## ACA9 Probable calcium-transporting ATPase 9, plasma membrane-type in Oryza sativa

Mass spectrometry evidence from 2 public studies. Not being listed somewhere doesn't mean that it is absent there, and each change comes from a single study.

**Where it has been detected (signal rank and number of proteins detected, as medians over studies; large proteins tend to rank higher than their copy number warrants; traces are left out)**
  leaf (Oryza sativa with Magnaporthe oryzae)	no. 1300 of 2300 (1 study)
  leaf	no. 2400 of 5400 (2 studies, 1600 to 3300)

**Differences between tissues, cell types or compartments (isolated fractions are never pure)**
  seed vs leaf [Oryza sativa]: 2-fold lower (n=3)